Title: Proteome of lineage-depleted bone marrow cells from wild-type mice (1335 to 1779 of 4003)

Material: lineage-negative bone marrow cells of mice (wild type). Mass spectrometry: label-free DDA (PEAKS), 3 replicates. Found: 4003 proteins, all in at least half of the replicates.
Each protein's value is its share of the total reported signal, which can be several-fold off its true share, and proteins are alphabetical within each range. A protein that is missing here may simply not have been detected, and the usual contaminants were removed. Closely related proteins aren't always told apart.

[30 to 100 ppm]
* Aaas Aladin [P58742]
* Abcb10 ATP-binding cassette sub-family B member 10, mitochondrial [Q9JI39]
* Acot9 Acyl-coenzyme A thioesterase 9, mitochondrial [Q9R0X4]
* Acsl5 Long-chain-fatty-acid--CoA ligase 5 [Q8JZR0]
* Acss1 Acetyl-coenzyme A synthetase 2-like, mitochondrial [Q99NB1]
* Adnp Activity-dependent neuroprotector homeobox protein [Q9Z103]
* Adrm1 Proteasomal ubiquitin receptor ADRM1 [Q9JKV1]
* Agk Acylglycerol kinase, mitochondrial [Q9ESW4]
* Ago2 Protein argonaute-2 [Q8CJG0]
* Ahctf1 Protein ELYS [Q8CJF7]
* Akap12 A-kinase anchor protein 12 [Q9WTQ5]
* Aldh1a1 Aldehyde dehydrogenase 1A1 [P24549]
* Aldh1b1 Aldehyde dehydrogenase X, mitochondrial [Q9CZS1]
* Aldh3b1 Aldehyde dehydrogenase family 3 member B1 [Q80VQ0]
* Aldh4a1 Delta-1-pyrroline-5-carboxylate dehydrogenase, mitochondrial [Q8CHT0]
* Aldh6a1 Methylmalonate-semialdehyde/malonate-semialdehyde dehydrogenase [acylating], mitochondrial [Q9EQ20]
* Ampd2 AMP deaminase 2 [Q9DBT5]
* Ankfy1 Rabankyrin-5 [Q810B6]
* Anxa3 Annexin A3 [O35639]
* Ap1b1 AP-1 complex subunit beta-1 [O35643]
* Ap2a1 AP-2 complex subunit alpha-1 [P17426]
* Apaf1 Apoptotic protease-activating factor 1 [O88879]
* Apip Methylthioribulose-1-phosphate dehydratase [Q9WVQ5]
* Arf4 ADP-ribosylation factor 4 [P61750]
* Arf6 ADP-ribosylation factor 6 [P62331]
* Arfgap2 ADP-ribosylation factor GTPase-activating protein 2 [Q99K28]
* Arhgap15 Rho GTPase-activating protein 15 [Q811M1]
* Arhgap25 Rho GTPase-activating protein 25 [Q8BYW1]
* Arhgap30 Rho GTPase-activating protein 30 [Q640N3]
* Arih1 E3 ubiquitin-protein ligase ARIH1 [Q9Z1K5]
* Arl1 ADP-ribosylation factor-like protein 1 [P61211]
* Arl8b ADP-ribosylation factor-like protein 8B [Q9CQW2]
* Arpc3 Actin-related protein 2/3 complex subunit 3 [Q9JM76]
* Arrb2 Beta-arrestin-2 [Q91YI4]
* Asns Asparagine synthetase [glutamine-hydrolyzing] [Q61024]
* Asrgl1 Isoaspartyl peptidase/L-asparaginase [Q8C0M9]
* Atg7 Ubiquitin-like modifier-activating enzyme ATG7 [Q9D906]
* Atp5pb ATP synthase peripheral stalk subunit b, mitochondrial [Q9CQQ7]
* Atrx Transcriptional regulator ATRX [Q61687]
* B2m Beta-2-microglobulin [P01887]
* Banf1 Barrier-to-autointegration factor [O54962]
* Bcap31 B-cell receptor-associated protein 31 [Q61335]
* Btk Tyrosine-protein kinase BTK [P35991]
* Capn2 Calpain-2 catalytic subunit [O08529]
* Capns1 Calpain small subunit 1 [O88456]
* Cars1 Cysteine--tRNA ligase, cytoplasmic [Q9ER72]
* Casp8 Caspase-8 [O89110]
* Cast Calpastatin [P51125]
* Cbfb Core-binding factor subunit beta [Q08024]
* Cdc40 Pre-mRNA-processing factor 17 [Q9DC48]
* Cdc73 Parafibromin [Q8JZM7]
* Cdk11b Cyclin-dependent kinase 11B [P24788]
* Cdk5rap3 CDK5 regulatory subunit-associated protein 3 [Q99LM2]
* Cdk6 Cyclin-dependent kinase 6 [Q64261]
* Ceacam1 CEA-related cell adhesion molecule 1 [Q925P3]
* Cebpe CCAAT/enhancer-binding protein epsilon [Q6PZD9]
* Cenpv Centromere protein V [Q9CXS4]
* Cers2 Ceramide synthase 2 [Q924Z4]
* Cfdp1 Craniofacial development protein 1 [O88271]
* Cggbp1 CGG triplet repeat-binding protein 1 [Q8BHG9]
* Chchd2 Coiled-coil-helix-coiled-coil-helix domain-containing protein 2 [Q9D1L0]
* Cherp Calcium homeostasis endoplasmic reticulum protein [Q8CGZ0]
* Clip1 CAP-Gly domain-containing linker protein 1 [F8WIA1]
* Clk3 Dual specificity protein kinase CLK3 [O35492]
* Clta Clathrin light chain A [O08585]
* Cluh Clustered mitochondria protein homolog [A0A0R4J140]
* Cmas Cytidine monophospho-N-acetylneuraminic acid synthetase [A0A0R4J0B4]
* Cnp 2',3'-cyclic-nucleotide 3'-phosphodiesterase [P16330]
* Cnpy3 Protein canopy homolog 3 [Q9DAU1]
* Cpq Carboxypeptidase Q [Q9WVJ3]
* Cpsf1 Cleavage and polyadenylation specificity factor subunit 1 [Q9EPU4]
* Cpsf3 Cleavage and polyadenylation specificity factor subunit 3 [Q9QXK7]
* Cr1l Complement component receptor 1-like protein [Q64735]
* Crkl Crk-like protein [P47941]
* Csk Tyrosine-protein kinase CSK [P41241]
* Cstf2 Cleavage stimulation factor subunit 2 [Q8BIQ5]
* Ctdp1 RNA polymerase II subunit A C-terminal domain phosphatase [Q7TSG2]
* Ctps2 CTP synthase 2 [P70303]
* Ctse Cathepsin E [D3Z6T3]
* Cwc15 Spliceosome-associated protein CWC15 homolog [Q9JHS9]
* Cyc1 Cytochrome c1, heme protein, mitochondrial [Q9D0M3]
* Dbt Lipoamide acyltransferase component of branched-chain alpha-keto acid dehydrogenase complex, mitochondrial [P53395]
* Dctn2 Dynactin subunit 2 [Q99KJ8]
* Ddi2 Protein DDI1 homolog 2 [A2ADY9]
* Ddt D-dopachrome decarboxylase [O35215]
* Ddx27 Probable ATP-dependent RNA helicase DDX27 [Q921N6]
* Decr1 2,4-dienoyl-CoA reductase [(3E)-enoyl-CoA-producing], mitochondrial [Q9CQ62]
* Dgkz Diacylglycerol kinase [A2AHK0]
* Dhrs1 Dehydrogenase/reductase SDR family member 1 [Q99L04]
* Dis3 Exosome complex exonuclease RRP44 [Q9CSH3]
* Dnase2 Deoxyribonuclease-2-alpha [P56542]
* Dnttip2 Deoxynucleotidyltransferase terminal-interacting protein 2 [Q8R2M2]
* Dok3 Docking protein 3 [Q9QZK7]
* Drg1 Developmentally-regulated GTP-binding protein 1 [P32233]
* Dync1li1 Cytoplasmic dynein 1 light intermediate chain 1 [Q8R1Q8]
* Ebna1bp2 Probable rRNA-processing protein EBP2 [Q9D903]
* Eci1 Enoyl-CoA delta isomerase 1, mitochondrial [P42125]
* Edem3 ER degradation-enhancing alpha-mannosidase-like protein 3 [Q2HXL6]
* Edf1 Endothelial differentiation-related factor 1 [Q9JMG1]
* Eea1 Early endosome antigen 1 [Q8BL66]
* Eed Polycomb protein EED [Q921E6]
* Eefsec Selenocysteine-specific elongation factor [Q9JHW4]
* Ehd1 EH domain-containing protein 1 [Q9WVK4]
* Ehd4 EH domain-containing protein 4 [Q9EQP2]
* Elob Elongin-B [P62869]
* Elp1 Elongator complex protein 1 [Q7TT37]
* Emb Embigin [P21995]
* Emc7 Endoplasmic reticulum membrane protein complex subunit 7 [Q9EP72]
* Emd Emerin [O08579]
* Emilin1 EMILIN-1 [Q99K41]
* Eml4 Echinoderm microtubule-associated protein-like 4 [Q3UMY5]
* Epb41l2 Band 4.1-like protein 2 [O70318]
* Epb42 Protein 4.2 [P49222]
* Eps15 Epidermal growth factor receptor substrate 15 [P42567]
* Erlin2 Erlin-2 [Q8BFZ9]
* Erp29 Endoplasmic reticulum resident protein 29 [P57759]
* Esyt2 Extended synaptotagmin-2 [Q3TZZ7]
* Exosc10 Exosome complex component 10 [P56960]
* Fam107b Protein FAM107B [Q3TGF2]
* Fbn1 Fibrillin-1 [Q61554]
* Fcgr2 Low affinity immunoglobulin gamma Fc region receptor II [P08101]
* Fdxr NADPH:adrenodoxin oxidoreductase, mitochondrial [Q61578]
* Fes Tyrosine-protein kinase [A0A0U1RPM2]
* Fkbp5 Peptidyl-prolyl cis-trans isomerase FKBP5 [Q64378]
* Flnc Filamin-C [Q8VHX6]
* Flot2 Flotillin-2 [Q60634]
* Fnbp1 Formin-binding protein 1 [A2AQ42]
* Fryl FRY-like transcription coactivator [F8VQ05]
* Ftsj3 pre-rRNA 2'-O-ribose RNA methyltransferase FTSJ3 [Q9DBE9]
* Fut8 Alpha-(1,6)-fucosyltransferase [Q9WTS2]
* Gabpa GA-binding protein alpha chain [Q00422]
* Gak Cyclin-G-associated kinase [Q99KY4]
* Galnt1 Polypeptide N-acetylgalactosaminyltransferase 1 [O08912]
* Galnt2 Polypeptide N-acetylgalactosaminyltransferase 2 [Q6PB93]
* Gapvd1 GTPase-activating protein and VPS9 domain-containing protein 1 [Q6PAR5]
* Gar1 H/ACA ribonucleoprotein complex subunit [D3YZ09]
* Gatad2b Gatad2b protein [A1L3S7]
* Gba1 Lysosomal acid glucosylceramidase [P17439]
* Gbe1 1,4-alpha-glucan-branching enzyme [Q9D6Y9]
* Gcn1 Stalled ribosome sensor GCN1 [E9PVA8]
* Gdi1 Rab GDP dissociation inhibitor alpha [P50396]
* Get3 ATPase GET3 [O54984]
* Gfm1 Elongation factor G, mitochondrial [Q8K0D5]
* Gfpt1 Glutamine--fructose-6-phosphate aminotransferase [isomerizing] 1 [P47856]
* Gga1 ADP-ribosylation factor-binding protein GGA1 [Q8R0H9]
* Ggh Gamma-glutamyl hydrolase [Q9Z0L8]
* Gigyf2 GRB10-interacting GYF protein 2 [G3UYG6]
* Glrx3 Glutaredoxin-3 [Q9CQM9]
* Gls Glutaminase kidney isoform, mitochondrial [D3Z7P3]
* Gmpr2 GMP reductase 2 [Q99L27]
* Gnl3 Guanine nucleotide-binding protein-like 3 [Q8CI11]
* Gp1ba Platelet glycoprotein Ib alpha chain [O35930]
* Grb2 Growth factor receptor-bound protein 2 [Q60631]
* Gtf2f1 General transcription factor IIF subunit 1 [Q3THK3]
* Gtf2f2 General transcription factor IIF subunit 2 [Q8R0A0]
* Gys1 Glycogen [starch] synthase [A0A1B0GT92]
* H2-K1 H-2 class I histocompatibility antigen, K-B alpha chain [P01901]
* H3-5 Histone H3.3C [P02301]
* Hacd3 Very-long-chain (3R)-3-hydroxyacyl-CoA dehydratase 3 [Q8K2C9]
* Hadh Hydroxyacyl-coenzyme A dehydrogenase, mitochondrial [Q61425]
* Hars1 Histidine--tRNA ligase, cytoplasmic [Q61035]
* Hectd1 E3 ubiquitin-protein ligase HECTD1 [F8WIE5]
* Herc4 Probable E3 ubiquitin-protein ligase HERC4 [Q6PAV2]
* Hibch 3-hydroxyisobutyryl-CoA hydrolase, mitochondrial [Q8QZS1]
* Hip1r Huntingtin-interacting protein 1-related protein [Q9JKY5]
* Hmbs Porphobilinogen deaminase [P22907]
* Hpf1 Histone PARylation factor 1 [Q8CFE2]
* Hsd11b1 Corticosteroid 11-beta-dehydrogenase isozyme 1 [Q3TJI8]
* Hsd17b11 Estradiol 17-beta-dehydrogenase 11 [Q9EQ06]
* Hsd17b12 Very-long-chain 3-oxoacyl-CoA reductase [O70503]
* Hspg2 Basement membrane-specific heparan sulfate proteoglycan core protein [E9PZ16]
* Htatsf1 17S U2 SnRNP complex component HTATSF1 [Q8BGC0]
* Idh3g Isocitrate dehydrogenase [NAD] subunit gamma 1, mitochondrial [P70404]
* Ifi47 GTP-binding protein [Q61635]
* Igkv1-135 Immunoglobulin kappa variable 1-135 [A0A0B4J1H7]
* Impdh1 Inosine-5'-monophosphate dehydrogenase [F7DEU6]
* Ints3 Integrator complex subunit 3 [Q7TPD0]
* Itga4 Alpha-4 integrin [Q792F9]
* Itga6 Integrin alpha-6 [Q61739]
* Itpa Inosine triphosphate pyrophosphatase [Q9D892]
* Itsn2 Intersectin-2 [E9QNG1]
* Iws1 Protein IWS1 homolog [Q8C1D8]
* Kdm3b Lysine-specific demethylase 3B [Q6ZPY7]
* Kpna3 Importin subunit alpha-4 [O35344]
* Kpna4 Importin subunit alpha-3 [O35343]
* Krr1 KRR1 small subunit processome component homolog [Q8BGA5]
* Lactb Serine beta-lactamase-like protein LACTB, mitochondrial [Q9EP89]
* Larp7 La-related protein 7 [Q05CL8]
* Letm1 Mitochondrial proton/calcium exchanger protein [Q9Z2I0]
* Lgmn Legumain [O89017]
* Lpcat2 Lysophosphatidylcholine acyltransferase 2 [Q8BYI6]
* Lpcat3 Lysophospholipid acyltransferase 5 [Q91V01]
* Lrch4 Leucine-rich repeat and calponin homology domain-containing protein 4 [Q921G6]
* Lrg1 Leucine-rich HEV glycoprotein [Q91XL1]
* Lsm14a Protein LSM14 homolog A [Q8K2F8]
* Lsm4 U6 snRNA-associated Sm-like protein LSm4 [Q9QXA5]
* Ly6e Lymphocyte antigen 6E [A0A087WNS9]
* Magoh Protein mago nashi homolog [P61327]
* Magt1 Dolichyl-diphosphooligosaccharide--protein glycosyltransferase subunit MAGT1 [Q9CQY5]
* Man2b2 Epididymis-specific alpha-mannosidase [O54782]
* Manf Mesencephalic astrocyte-derived neurotrophic factor [Q9CXI5]
* Map2k1 Dual specificity mitogen-activated protein kinase kinase 1 [P31938]
* Mapre1 Microtubule-associated protein RP/EB family member 1 [Q61166]
* Mat2b Methionine adenosyltransferase 2 subunit beta [Q99LB6]
* Mcemp1 Mast cell-expressed membrane protein 1 [Q9D8U6]
* Mcmbp Mini-chromosome maintenance complex-binding protein [Q8R3C0]
* Mdc1 Mediator of DNA damage checkpoint protein 1 [Q5PSV9]
* Mecp2 Methyl-CpG-binding protein 2 [Q9Z2D6]
* Med14 Mediator of RNA polymerase II transcription subunit 14 [A2ABV5]
* Metap1 Methionine aminopeptidase 1 [Q8BP48]
* Mfap1b Microfibrillar-associated protein 1B [C0HKD9]
* Mfsd10 Major facilitator superfamily domain-containing protein 10 [Q9D2V8]
* Mndal Myeloid cell nuclear differentiation antigen-like protein [D0QMC3]
* Mpst 3-mercaptopyruvate sulfurtransferase [Q99J99]
* Mta1 Metastasis-associated protein MTA1 [F8WHY8]
* Mtch2 Mitochondrial carrier homolog 2 [Q791V5]
* Mtmr3 MCG9626 isoform CRA_b [B1ATD5]
* Mybpc2 Myosin-binding protein C, fast-type [Q5XKE0]
* Myh10 Myosin-10 [Q3UH59]
* Myh2 Myosin-2 [G3UW82]
* Myl9 Myosin regulatory light polypeptide 9 [Q9CQ19]
* Myo1c Unconventional myosin-Ic [Q9WTI7]
* Nbeal2 Neurobeachin-like protein 2 [E9Q9L6]
* Ncam1 Neural cell adhesion molecule 1 [A0A0A6YY47]
* Ncaph Condensin complex subunit 2 [Q8C156]
* Nceh1 Neutral cholesterol ester hydrolase 1 [Q8BLF1]
* Ncf4 Neutrophil cytosol factor 4 [P97369]
* Ncln Nicalin [D3YU17]
* Ncoa5 Nuclear receptor coactivator 5 [Q91W39]
* Ndrg1 Protein NDRG1 [Q62433]
* Ndufa10 NADH dehydrogenase [ubiquinone] 1 alpha subcomplex subunit 10, mitochondrial [Q99LC3]
* Ndufa11 NADH dehydrogenase [ubiquinone] 1 alpha subcomplex subunit 11 [G5E814]
* Ndufa4 Cytochrome c oxidase subunit NDUFA4 [A0A0N4SVQ1]
* Ndufb3 NADH dehydrogenase [ubiquinone] 1 beta subcomplex subunit 3 [Q9CQZ6]
* Ndufs7 NADH dehydrogenase [ubiquinone] iron-sulfur protein 7, mitochondrial [Q9DC70]
* Neb Nebulin [E9Q1W3]
* Nf1 Neurofibromin [Q04690]
* Nfkb1 Nuclear factor NF-kappa-B p105 subunit [P25799]
* Ngdn Neuroguidin [Q9DB96]
* Nifk MKI67 FHA domain-interacting nucleolar phosphoprotein [Q91VE6]
* Nol11 Nucleolar protein 11 [Q8BJW5]
* Nol7 U3 small nucleolar RNA-associated protein NOL7 [Q9D7Z3]
* Nop16 Nucleolar protein 16 [Q9CPT5]
* Npepl1 Probable aminopeptidase NPEPL1 [Q6NSR8]
* Nploc4 Nuclear protein localization protein 4 homolog [P60670]
* Nqo2 Ribosyldihydronicotinamide dehydrogenase [quinone] [Q9JI75]
* Nsd1 Histone-lysine N-methyltransferase H3 lysine-36 and H4 lysine-20-specific [E9QAE4]
* Nub1 NEDD8 ultimate buster 1 [P54729]
* Nubp2 Cytosolic Fe-S cluster assembly factor NUBP2 [Q9R061]
* Nudt21 Cleavage and polyadenylation specificity factor subunit 5 [Q9CQF3]
* Nup160 Nuclear pore complex protein Nup160 [Q9Z0W3]
* Nup54 Nuclear pore complex protein Nup54 [Q8BTS4]
* Nup88 Nuclear pore complex protein Nup88 [Q8CEC0]
* Nup93 Nuclear pore complex protein Nup93 [Q8BJ71]
* Ogfr Opioid growth factor receptor [Q99PG2]
* P01644 Ig kappa chain V-V region HP R16.7
* P01727 Ig lambda-1 chain V region S43
* Padi2 Protein-arginine deiminase type-2 [Q08642]
* Paox Peroxisomal N(1)-acetyl-spermine/spermidine oxidase [Q8C0L6]
* Papola Poly(A) polymerase alpha [Q61183]
* Pbrm1 Protein polybromo-1 [D3Z1N4]
* Pccb Propionyl-CoA carboxylase beta chain, mitochondrial [Q99MN9]
* Pde12 2',5'-phosphodiesterase 12 [Q3TIU4]
* Pepd Xaa-Pro dipeptidase [Q11136]
* Pin1 Peptidyl-prolyl cis-trans isomerase NIMA-interacting 1 [Q9QUR7]
* Pin4 Peptidyl-prolyl cis-trans isomerase NIMA-interacting 4 [Q9CWW6]
* Pklr Pyruvate kinase [G3X925]
* Pla2g15 Lysosomal phospholipase A and acyltransferase [Q8VEB4]
* Pla2g4a Phospholipase A2 [Q9DBX5]
* Plcb2 Phosphoinositide phospholipase C [E9PYI3]
* Plek Pleckstrin [Q9JHK5]
* Plpbp Pyridoxal phosphate homeostasis protein [A0A1B0GRP7]
* Pml Protein PML [Q60953]
* Pola1 DNA polymerase alpha catalytic subunit [P33609]
* Pola2 DNA polymerase alpha subunit B [P33611]
* Pold2 DNA polymerase delta subunit 2 [O35654]
* Pold3 DNA polymerase delta subunit 3 [Q8BH76]
* Poldip3 Polymerase delta-interacting protein 3 [Q8BG81]
* Pon3 Serum paraoxonase/lactonase 3 [Q62087]
* Ppig Peptidyl-prolyl cis-trans isomerase G [A2AR02]
* Ppil2 RING-type E3 ubiquitin-protein ligase PPIL2 [Q9D787]
* Ppox Protoporphyrinogen oxidase [P51175]
* Ppp1r8 Nuclear inhibitor of protein phosphatase 1 [A2ADR8]
* Preb Guanine nucleotide-exchange factor SEC12 [Q9WUQ2]
* Prim2 DNA primase large subunit [P33610]
* Prkaa1 5'-AMP-activated protein kinase catalytic subunit alpha-1 [Q5EG47]
* Prkar2b cAMP-dependent protein kinase type II-beta regulatory subunit [P31324]
* Prmt5 Protein arginine N-methyltransferase 5 [A0A0R4J049]
* Prp4k Serine/threonine-protein kinase PRP4 homolog [Q61136]
* Prpf3 U4/U6 small nuclear ribonucleoprotein Prp3 [Q922U1]
* Prpf38a Pre-mRNA-splicing factor 38A [Q4FK66]
* Prpf4 U4/U6 small nuclear ribonucleoprotein Prp4 [Q9DAW6]
* Prps1 Ribose-phosphate pyrophosphokinase 1 [Q9D7G0]
* Prrc1 Protein PRRC1 [Q3UPH1]
* Prrc2a Protein PRRC2A [Q7TSC1]
* Psmc4 26S proteasome regulatory subunit 6B [P54775]
* Psmc5 26S proteasome regulatory subunit 8 [P62196]
* Psmd9 26S proteasome non-ATPase regulatory subunit 9 [Q9CR00]
* Psme4 Proteasome activator complex subunit 4 [Q5SSW2]
* Ptgr3 Prostaglandin reductase-3 [Q8BGC4]
* Ptpn7 Tyrosine-protein phosphatase non-receptor type 7 [Q8BUM3]
* Ptprj Receptor-type tyrosine-protein phosphatase eta [E9Q4S7]
* Pura Transcriptional activator protein Pur-alpha [P42669]
* Purb Transcriptional regulator protein Pur-beta [O35295]
* Rab10 Ras-related protein Rab-10 [P61027]
* Rab18 Ras-related protein Rab-18 [P35293]
* Rab27a Ras-related protein Rab-27A [Q9ERI2]
* Rad50 DNA repair protein RAD50 [P70388]
* Raly RNA-binding protein Raly [A2AU62]
* Rasa3 Ras GTPase-activating protein 3 [Q60790]
* Rasal3 MCG125477 isoform CRA_a [D3Z6Z7]
* Rasgrp2 RAS guanyl-releasing protein 2 [Q9QUG9]
* Rassf2 Ras association domain-containing protein 2 [Q8BMS9]
* Rbm10 RNA-binding protein 10 [Q99KG3]
* Rbm17 Splicing factor 45 [Q8JZX4]
* Rbm39 RNA-binding protein 39 [Q8VH51]
* Rbmxl1 RNA binding motif protein, X-linked-like-1 [Q91VM5]
* Rer1 Protein RER1 [Q9CQU3]
* Rheb GTP-binding protein Rheb [Q921J2]
* Rhob Rho-related GTP-binding protein RhoB [P62746]
* Ripk3 Receptor-interacting serine/threonine-protein kinase 3 [Q9QZL0]
* Rnaset2b Ribonuclease T2-B [C0HKG6]
* Rnmt mRNA cap guanine-N(7) methyltransferase [Q9D0L8]
* Rprd2 Regulation of nuclear pre-mRNA domain-containing protein 2 [Q6NXI6]
* Rps6ka3 Ribosomal protein S6 kinase alpha-3 [P18654]
* Rrp12 RRP12-like protein [Q6P5B0]
* Rtf1 RNA polymerase-associated protein RTF1 homolog [A2AQ19]
* Runx1 Runt-related transcription factor [Q3UM65]
* Safb2 Scaffold attachment factor B2 [Q80YR5]
* Scamp3 Secretory carrier-associated membrane protein [E9Q855]
* Sdcbp MCG4375 isoform CRA_b [Q3TMX0]
* Sec11c Signal peptidase complex catalytic subunit SEC11C [Q9D8V7]
* Sec23a Protein transport protein Sec23A [E9Q1S3]
* Sec24d Sec24-related gene family member D (S. cerevisiae) [Q6NXL1]
* Sec31a Protein transport protein Sec31A [Q3UPL0]
* Sec62 Translocation protein SEC62 [Q8BU14]
* Sel1l Protein sel-1 homolog 1 [Q9Z2G6]
* Sephs1 Selenide, water dikinase 1 [Q8BH69]
* Septin1 Septin-1 [P42209]
* Septin11 Septin-11 [Q8C1B7]
* Serinc3 Serine incorporator 3 [Q9QZI9]
* Serpinb6 Serpin B6 [Q60854]
* Sf3b4 Splicing factor 3B subunit 4 [Q8QZY9]
* Sh3bgrl3 SH3 domain-binding glutamic acid-rich-like protein 3 [Q91VW3]
* Sh3bp1 SH3 domain-binding protein 1 [P55194]
* Sin3b Paired amphipathic helix protein Sin3b [Q62141]
* Sirpa Signal-regulatory protein alpha [Q6P6I8]
* Skap2 Src kinase-associated phosphoprotein 2 [Q3UND0]
* Slc16a1 Monocarboxylate transporter 1 [P53986]
* Slc25a1 Tricarboxylate transport protein, mitochondrial [Q8JZU2]
* Slc25a11 Mitochondrial 2-oxoglutarate/malate carrier protein [Q9CR62]
* Slc25a13 Electrogenic aspartate/glutamate antiporter SLC25A13, mitochondrial [Q9QXX4]
* Slc25a24 Mitochondrial adenyl nucleotide antiporter SLC25A24 [Q8BMD8]
* Smap Small acidic protein [Q9R0P4]
* Smarcb1 SWI/SNF-related matrix-associated actin-dependent regulator of chromatin subfamily B member 1 [Q9Z0H3]
* Smarcd2 SWI/SNF-related matrix-associated actin-dependent regulator of chromatin subfamily D member 2 [Q99JR8]
* Smarce1 SWI/SNF-related matrix-associated actin-dependent regulator of chromatin subfamily E member 1 [O54941]
* Smpdl3a Cyclic GMP-AMP phosphodiesterase SMPDL3A [P70158]
* Snap23 Synaptosomal-associated protein 23 [O09044]
* Snca Alpha-synuclein [O55042]
* Snu13 NHP2-like protein 1 [Q9D0T1]
* Snx27 Sorting nexin-27 [Q3UHD6]
* Soat1 Sterol O-acyltransferase 1 [Q61263]
* Sort1 Sortilin [Q6PHU5]
* Spag7 Sperm-associated antigen 7 [Q7TNE3]
* Sptb Spectrin beta chain [E9Q397]
* Srp14 Signal recognition particle 14 kDa protein [P16254]
* Srpk1 SRSF protein kinase 1 [O70551]
* Srpra Signal recognition particle receptor subunit alpha [Q9DBG7]
* Srsf9 Serine/arginine-rich splicing factor 9 [Q9D0B0]
* Stap1 Signal-transducing adaptor protein 1 [Q9JM90]
* Stk10 Serine/threonine-protein kinase 10 [O55098]
* Strn Striatin [O55106]
* Sts Steryl-sulfatase [P50427]
* Stxbp2 Syntaxin-binding protein 2 [Q64324]
* Stxbp5 Syntaxin-binding protein 5 [Q8K400]
* Sumo1 Small ubiquitin-related modifier 1 [P63166]
* Sumo2 Small ubiquitin-related modifier 2 [P61957]
* Supt6h Transcription elongation factor SPT6 [Q62383]
* Suz12 Polycomb protein Suz12 [E9PW15]
* Svil Supervillin [E9Q3Z5]
* Swap70 Switch-associated protein 70 [Q6A028]
* Sypl1 Synaptophysin-like protein 1 [O09117]
* Taf15 TAF15 RNA polymerase II TATA box binding protein (TBP)-associated factor [Q8BQ46]
* Taok3 Serine/threonine-protein kinase TAO3 [Q8BYC6]
* Tbl2 Transducin beta-like protein 2 [Q9R099]
* Tfg TFG protein [Q9Z1A1]
* Tgfb1 Transforming growth factor beta-1 proprotein [P04202]
* Tgm2 Protein-glutamine gamma-glutamyltransferase 2 [P21981]
* Thoc2 THO complex subunit 2 [B1AZI6]
* Thy1 Thy-1 membrane glycoprotein [P01831]
* Timm50 Mitochondrial import inner membrane translocase subunit TIM50 [Q9D880]
* Tm9sf3 Transmembrane 9 superfamily member 3 [Q9ET30]
* Tmed3 Transmembrane emp24 domain-containing protein 3 [Q78IS1]
* Tmed4 Transmembrane emp24 domain-containing protein 4 [Q8R1V4]
* Tmem14c Transmembrane protein 14C [Q9CQN6]
* Tmem165 Putative divalent cation/proton antiporter TMEM165 [P52875]
* Tmem214 Transmembrane protein 214 [Q8BM55]
* Tomm34 Mitochondrial import receptor subunit TOM34 [Q9CYG7]
* Tor1aip1 Torsin-1A-interacting protein 1 [Q921T2]
* Tpd52l2 Tumor protein D52-like 2 isoform CRA_c [Q3TAI4]
* Tpm2 Tropomyosin beta chain [P58774]
* Tra2a Transformer-2 protein homolog alpha [A0A0N4SVC2]
* Trim12c Tripartite motif-containing 12C [D3Z3L3]
* Trip12 E3 ubiquitin-protein ligase TRIP12 [G5E870]
* Trmt2a tRNA (uracil-5-)-methyltransferase homolog A [Q8BNV1]
* Tsr1 Pre-rRNA-processing protein TSR1 homolog [Q5SWD9]
* Tuba8 Tubulin alpha-8 chain [Q9JJZ2]
* Tubb1 Tubulin beta-1 chain [A2AQ07]
* Txlna Alpha-taxilin [Q6PAM1]
* Ubap2 Ubiquitin-associated protein 2 [A2AMY5]
* Ubash3a Ubiquitin-associated and SH3 domain-containing protein A [Q3V3E1]
* Ube2i SUMO-conjugating enzyme UBC9 [P63280]
* Ube2n Ubiquitin-conjugating enzyme E2 N [P61089]
* Ube2z Ubiquitin-conjugating enzyme E2 Z [Q3UE37]
* Ubqln1 Ubiquilin-1 [Q8R317]
* Ubxn1 UBX domain-containing protein 1 [Q922Y1]
* Ugt1a7 UDP-glucuronosyltransferase 1A7 [Q6ZQM8]
* Umps Uridine 5'-monophosphate synthase [P13439]
* Uso1 General vesicular transport factor p115 [Q9Z1Z0]
* Usp10 Ubiquitin carboxyl-terminal hydrolase 10 [P52479]
* Usp15 Ubiquitin carboxyl-terminal hydrolase 15 [Q8R5H1]
* Usp47 Ubiquitin carboxyl-terminal hydrolase 47 [A0A1L1SV73]
* Usp9x Probable ubiquitin carboxyl-terminal hydrolase FAF-X [Q4FE56]
* Utp14a U3 small nucleolar RNA-associated protein 14 homolog A [Q640M1]
* Utp15 U3 small nucleolar RNA-associated protein 15 homolog [Q8C7V3]
* Utp18 U3 small nucleolar RNA-associated protein 18 homolog [Q5SSI6]
* Vapb Vesicle-associated membrane protein associated protein B and C [Q8BH80]
* Vcam1 Vascular cell adhesion protein 1 [P29533]
* Vps13a Intermembrane lipid transfer protein VPS13A [Q5H8C4]
* Vps13c Intermembrane lipid transfer protein VPS13C [Q8BX70]
* Vps29 Vacuolar protein sorting-associated protein 29 [D3Z645]
* Vps4b Vacuolar protein sorting-associated protein 4B [P46467]
* Wdr3 WD repeat-containing protein 3 [Q8BHB4]
* Wdr36 WD repeat domain 36 [Q3TA68]
* Wdr46 WD repeat-containing protein 46 [Q9Z0H1]
* Wdr75 WD repeat-containing protein 75 [Q3U821]
* Wdr77 Methylosome protein WDR77 [Q99J09]
* Ywhab 14-3-3 protein beta/alpha [Q9CQV8]
* Yy1 Transcriptional repressor protein YY1 [Q00899]
* Zbed5 SCAN domain containing 3 [B2RPU8]
* Zc3h11a Zinc finger CCCH domain-containing protein 11A [Q6NZF1]
* Zc3h15 Zinc finger CCCH domain-containing protein 15 [Q3TIV5]
* Zc3h4 Zinc finger CCCH domain-containing protein 4 [Q6ZPZ3]
* Znf22 Zinc finger protein 22 [Q9ERU3]